Title: Cpne9, Copine-9, Rattus norvegicus

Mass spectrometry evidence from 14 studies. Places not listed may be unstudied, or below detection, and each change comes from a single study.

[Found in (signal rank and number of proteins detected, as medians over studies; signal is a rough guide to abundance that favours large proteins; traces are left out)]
* lung | rank 660 of 2700 (1 study)
* spinal cord | rank 1100 of 3900 (2 studies, 400 to 1800)
* spleen | rank 1100 of 2600 (1 study)
* brain | rank 1300 of 2800 (3 studies, 430 to 3700)
* frontal cortex | rank 2400 of 5800 (2 studies, 1300 to 3500)
* testis | rank 1800 of 2900 (1 study)
* lateral septum | rank 2200 of 3800 (1 study)
* hippocampus | rank 3800 of 6800 (4 studies, 2900 to 6200)

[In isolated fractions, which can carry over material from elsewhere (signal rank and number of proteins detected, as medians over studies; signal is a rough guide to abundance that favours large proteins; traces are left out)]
* brain, synaptic vesicles | rank 530 of 2300 (2 studies, 340 to 730)

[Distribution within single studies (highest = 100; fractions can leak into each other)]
* brain 100, lung 41, spleen 17, kidney 15, down to testis 7

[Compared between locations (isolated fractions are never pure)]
* Rattus norvegicus brain; synaptic vesicle fraction vs synaptosome fraction: 3.5-fold higher (n=3)
* Rattus norvegicus; kidney vs lung: 2.4-fold lower (n=8, technical repeats)
* Rattus norvegicus; liver vs brain: 11-fold lower (n=8, technical repeats)